**VIT_00s0670g00010, T-complex protein 1 subunit eta, Vitis vinifera**

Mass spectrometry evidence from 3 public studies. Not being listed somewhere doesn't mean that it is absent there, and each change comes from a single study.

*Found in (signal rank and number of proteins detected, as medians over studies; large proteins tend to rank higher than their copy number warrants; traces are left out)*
  berry mesocarp | no. 310 of 1400 (1 study)
  berry skin | no. 380 of 1000 (1 study)
  berry skin (Vitis vinifera with Vitis berlandieri with Vitis riparia) | no. 390 of 1000 (1 study)
  leaf petiole (Vitis vinifera with Grapevine red blotch virus) | no. 870 of 4000 (1 study)
  berry skin (Vitis vinifera with Vitis labrusca) | no. 430 of 820 (1 study)
  young leaf (Vitis vinifera with Grapevine red blotch virus) | no. 790 of 2400 (1 study)
  leaf (Vitis vinifera with Grapevine red blotch virus) | no. 890 of 3000 (1 study)
  leaf | no. 880 of 2900 (1 study)
  young leaf | no. 940 of 2400 (1 study)
  leaf petiole | no. 1400 of 3900 (1 study)

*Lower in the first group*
  veraison vs pre-veraison [berry mesocarp of Niagara Rosada grapevine]: 2.1× (n=3)
  post-veraison vs pre-veraison [berry mesocarp of Niagara Rosada grapevine]: 2.3× (n=3)